**Soluble proteins of heat-shocked Saccharomyces cerevisiae cells after a heavy amino acid pulse [1-201 of 1209]**

Baker's yeast grown in medium with light lysine and arginine was moved into heavy-labelled medium for 15 minutes at 25 °C, then heat shocked at 45 °C for 20 minutes. Cells were lysed under native conditions, and the supernatant left after a 16,100 × g spin was kept as the soluble fraction. Adding light and heavy signal together covers both proteins that existed before the pulse and those made during it. The study used this design to ask which newly made proteins are prone to misfolding and aggregation under heat stress.

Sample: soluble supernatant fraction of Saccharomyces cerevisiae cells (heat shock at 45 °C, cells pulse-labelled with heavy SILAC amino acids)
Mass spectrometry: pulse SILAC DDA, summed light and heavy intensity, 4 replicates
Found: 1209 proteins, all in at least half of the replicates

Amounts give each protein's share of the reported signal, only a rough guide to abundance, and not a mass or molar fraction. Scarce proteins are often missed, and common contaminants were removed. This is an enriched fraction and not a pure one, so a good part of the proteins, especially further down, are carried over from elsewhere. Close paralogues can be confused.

PDC1: 4.6%, known location: cytoplasm and nucleus; TDH3: 3.7%, known location: cytoplasm and mitochondrion; ENO2: 3.4%, known location: cytoplasm; PGK1: 3%, known location: cytoplasm and mitochondrion; CDC19: 3%; TEF1: 2.7%, known location: cytoplasm and cytoskeleton; ADH1: 2.2%, known location: cytoplasm; EFT1: 1.7%, known location: cytoplasm; FBA1: 1.7%; SSB2: 1.6%, known location: cytoplasm; HSC82: 1.4%, known location: cytoplasm and mitochondrion; SSA2: 1.2%, known location: cytoplasm and secreted; ACT1: 1.1%, known location: cytoplasm and cytoskeleton; GPM1: 1.1%, known location: cytoplasm and mitochondrion; RPL4A: 0.99%, known location: cytoplasm and nucleus; MET6: 0.9%; RPS3: 0.85%, known location: cytoplasm; FAS2: 0.8%; RPL3: 0.79%, known location: cytoplasm; ILV5: 0.71%, known location: mitochondrion; TIF1: 0.71%, known location: cytoplasm; PGI1: 0.68%, known location: cytoplasm and cytosol; FAS1: 0.66%; ALD6: 0.62%, known location: cytoplasm; YHR203C: 0.6%; RPP0: 0.59%, known location: cytoplasm; YML026C: 0.58%.
TPI1: 0.58%; RPS9B: 0.57%, known location: cytoplasm and nucleus; RPS2: 0.51%, known location: cytoplasm and nucleus; CPA2: 0.51%, known location: cytoplasm; RPL25: 0.48%, known location: cytoplasm; RPL7B/RPL7A: 0.48%, known location: cytoplasm; RPL8B: 0.47%, known location: cytoplasm; RPL2B SGDID:S000001280, Chr IX from 316768-316771,317172-317932, Genome Release 64-2-1, Verified ORF, Ribosomal 60S subunit protein L2B (YFR031C-A): 0.46%; SAH1: 0.46%; PMA1/PMA2: 0.46%, known location: cell membrane; ASC1: 0.45%, known location: cytoplasm; RPL5: 0.45%, known location: cytoplasm and nucleus; VMA1: 0.45%, known location: vacuole; RPL27A/RPL27B: 0.44%, known location: cytoplasm; STM1: 0.44%, known location: cytoplasm and nucleus; RPL26B: 0.43%, known location: cytoplasm; HXK2: 0.43%; RPS19A/RPS19B: 0.43%, known location: cytoplasm; BMH2: 0.43%, known location: cytoplasm and nucleus; RPL13B/RPL13A: 0.42%, known location: cytoplasm; YBR181C: 0.41%; RPL15A: 0.41%, known location: cytoplasm; RPS14A/RPS14B: 0.41%, known location: cytoplasm and nucleus; RPL10: 0.41%, known location: cytoplasm; SSE1: 0.4%, known location: cytoplasm; RPS20: 0.39%, known location: cytoplasm; RPS0B: 0.39%, known location: cytoplasm.
GND1: 0.39%, known location: cytoplasm; URA2: 0.39%, known location: cytoplasm; TKL1: 0.39%; RPS5: 0.38%, known location: cytoplasm; GDH1: 0.38%; RPS16A SGDID:S000004751, Chr XIII from 551928-551951,552496-552903, Genome Release 64-2-1, Verified ORF, Protein component of the small (40S) ribosomal subunit (YMR143W): 0.36%; RPS8B SGDID:S000000904, Chr V from 363100-363702, Genome Release 64-2-1, Verified ORF, Protein component of the small (40S) ribosomal subunit (YBL072C): 0.36%; RPL11A/RPL11B: 0.36%, known location: cytoplasm and nucleus; CPR1: 0.35%, known location: cytoplasm and nucleus; DDR48: 0.35%; RPS1B: 0.35%, known location: cytoplasm; GPP1: 0.34%, known location: cytoplasm and nucleus; VMA2: 0.34%, known location: vacuole; RPS13: 0.34%, known location: cytoplasm; RPS12: 0.34%, known location: cytoplasm; RPL17A: 0.33%, known location: cytoplasm; RPL19A SGDID:S000002156, Chr II from 414753-414186,415261-415260, Genome Release 64-2-1, reverse complement, Verified ORF, Ribosomal 60S subunit protein L19A (YBR084C-A): 0.33%; SSC1: 0.32%, known location: mitochondrion; TSA1: 0.32%, known location: cytoplasm; RPS17A/RPS17B: 0.31%, known location: cytoplasm; RPL20B/RPL20A: 0.3%, known location: cytoplasm; VAS1: 0.3%, known location: cytoplasm and mitochondrion; IPP1: 0.3%, known location: cytoplasm; CDC48: 0.29%, known location: microsome and endoplasmic reticulum; ARO8: 0.29%, known location: cytoplasm; DPS1: 0.29%, known location: cytoplasm; TAL1: 0.29%.
RPS11A SGDID:S000002432, Chr IV from 491515-491559,491899-492324, Genome Release 64-2-1, Verified ORF, Protein component of the small (40S) ribosomal subunit (YDR025W): 0.29%; RPL6B: 0.29%, known location: cytoplasm; CDC60: 0.28%, known location: cytoplasm; ILS1: 0.28%, known location: cytoplasm; PFK1: 0.28%, known location: cytoplasm and mitochondrion; ASN1: 0.27%; RPL31A: 0.27%, known location: cytoplasm; DED81: 0.26%, known location: cytoplasm and cytosol; LYS21: 0.25%, known location: mitochondrion; RPL9A: 0.25%, known location: cytoplasm; YEF3: 0.24%, known location: cytoplasm and cytosol; ZEO1: 0.24%, known location: cell membrane; CYS4: 0.24%; HIS4: 0.24%; PDI1: 0.24%, known location: endoplasmic reticulum; ARG1: 0.24%, known location: cytoplasm; HSP60: 0.24%, known location: mitochondrion; ILV3: 0.23%, known location: mitochondrion; TDH2: 0.23%, known location: cytoplasm; IMD3: 0.23%, known location: cytoplasm; HYP2: 0.23%, known location: cytoplasm; ACO1: 0.22%, known location: mitochondrion and cytoplasm; PSA1: 0.22%, known location: cytoplasm; SHM2: 0.22%, known location: cytoplasm; HOM6: 0.22%; RPL16B: 0.22%, known location: cytoplasm; POR1: 0.21%, known location: mitochondrion.
TRX2: 0.21%, known location: cytoplasm and Golgi; IDP1: 0.21%, known location: mitochondrion; THR4: 0.21%; PYC2: 0.21%, known location: cytoplasm; OYE2: 0.21%, known location: cytoplasm and nucleus; GRS1: 0.21%, known location: cytoplasm and mitochondrion; RPL1A SGDID:S000006141, Chr XVI from 135790-136443, Genome Release 64-2-1, Verified ORF, Ribosomal 60S subunit protein L1A (YGL135W): 0.2%; ADK1: 0.2%, known location: cytoplasm and cytosol; RPL18A SGDID:S000005480, Chr XV from 93843-93395,94402-94291, Genome Release 64-2-1, reverse complement, Verified ORF, Ribosomal 60S subunit protein L18A (YOL120C): 0.2%; EIS1: 0.2%, known location: cytoplasmic granule and cell membrane; RPS10A/RPS10B: 0.2%, known location: cytoplasm; PFK2: 0.2%, known location: cytoplasm and mitochondrion; RPL21B/RPL21A: 0.19%, known location: cytoplasm; RPP2B: 0.19%, known location: cytoplasm; RPL36B: 0.19%, known location: cytoplasm; ALA1: 0.19%, known location: cytoplasm and mitochondrion; YDR341C: 0.19%, known location: cytoplasm and cytosol; COF1: 0.18%, known location: cytoplasm and cytoskeleton; AAT2: 0.18%, known location: cytoplasm and peroxisome; RPL22A: 0.18%, known location: cytoplasm; RPL6A: 0.18%, known location: cytoplasm; STI1: 0.18%, known location: cytoplasm; SER3: 0.18%; RPS25B/RPS25A: 0.18%, known location: cytoplasm; TRP5: 0.18%; ADE3: 0.18%, known location: cytoplasm and nucleus; KRS1: 0.17%, known location: cytoplasm.
YIL069C: 0.17%; LEU4: 0.17%, known location: cytoplasm and mitochondrion; SES1: 0.17%, known location: cytoplasm and cytosol; TY1B-LR2/TY1B-DR4/TY1B-PL/…: 0.17%, known location: cytoplasm and nucleus; RPS21B: 0.17%, known location: cytoplasm; RPL35A SGDID:S000002350, Chr IV from 117664-117666,118158-118517, Genome Release 64-2-1, Verified ORF, Ribosomal 60S subunit protein L35A (YDL191W): 0.17%; GSP1/GSP2: 0.17%, known location: nucleus; HOM2: 0.16%, known location: cytoplasm and cytosol; PIL1: 0.16%, known location: lipid droplet; DLD3: 0.16%, known location: cytoplasm; RPS27A/RPS27B: 0.16%, known location: cytoplasm; YPR132W: 0.16%; ATP1: 0.16%, known location: mitochondrion; ADO1: 0.16%; RPL30: 0.15%, known location: cytoplasm; KAR2: 0.15%, known location: endoplasmic reticulum; HSP104: 0.15%, known location: cytoplasm and nucleus; ENO1: 0.15%, known location: cytoplasm; ARO4: 0.15%; ACS2: 0.15%, known location: cytoplasm and nucleus; RPL28: 0.15%, known location: cytoplasm; RTN1: 0.15%, known location: endoplasmic reticulum; RPL33A: 0.15%, known location: cytoplasm; CLU1: 0.15%, known location: cytoplasm; RPP2A: 0.15%, known location: cytoplasm; SAM2: 0.15%; BAT1: 0.15%, known location: mitochondrion.
ARF2: 0.14%, known location: Golgi; SUB2: 0.14%, known location: nucleus; ATP2: 0.14%, known location: mitochondrion; RPS28A/RPS28B: 0.13%, known location: cytoplasm; GUA1: 0.13%, known location: cytoplasm and cytosol; SER1: 0.13%; BMH1: 0.13%; EGD2: 0.13%, known location: cytoplasm and nucleus; RPL16A: 0.13%, known location: cytoplasm; YHR020W: 0.13%; RPS15: 0.13%, known location: cytoplasm; UBA1: 0.12%, known location: cytoplasm and nucleus; KAP123: 0.12%, known location: cytoplasm and nucleus; RPS22B/RPS22A: 0.12%, known location: cytoplasm; TPM1: 0.12%, known location: cytoplasm and cytoskeleton; RNR4: 0.12%, known location: nucleus; PET9: 0.12%, known location: mitochondrion; RPL24A: 0.11%, known location: cytoplasm; CHC1: 0.11%, known location: cytoplasmic vesicle membrane and membrane; GLY1: 0.11%; TIF3: 0.11%; ASN2: 0.11%; TYS1: 0.11%, known location: cytoplasm and nucleus; VMA4: 0.11%, known location: vacuole; TRX1: 0.11%, known location: nucleus and cytoplasm; GLN1: 0.1%, known location: cytoplasm; GVP36: 0.1%, known location: Golgi.
ADE6: 0.1%, known location: cytoplasm; RPL14A/RPL14B: 0.1%, known location: cytoplasm; RPS7B: 0.1%, known location: cytoplasm and nucleus; NSR1: 0.1%, known location: nucleus and nucleolus; TMA19: 0.099%, known location: cytoplasm and cytoskeleton; APE3: 0.098%, known location: vacuole; LSP1: 0.098%, known location: cytoplasm and cell cortex; GLT1: 0.097%; ILV2: 0.096%, known location: mitochondrion; MET17: 0.095%, known location: cytoplasm; CYS3: 0.094%, known location: cytoplasm; ADE57: 0.094%, known location: cytoplasm.

Glycolytic and fermentative enzymes lead the list (PDC1, TDH3, ENO2, PGK1, CDC19, ADH1), followed by translation factors and many ribosomal proteins, as expected for a yeast growing on glucose. Chaperones are prominent, including the ribosome-associated Hsp70 SSB2, the Hsp90 HSC82 and SSA2. Values are each protein's share of the total summed intensity, not absolute amounts. Because this is the soluble fraction after heat shock, proteins that aggregated and pelleted will be under-represented.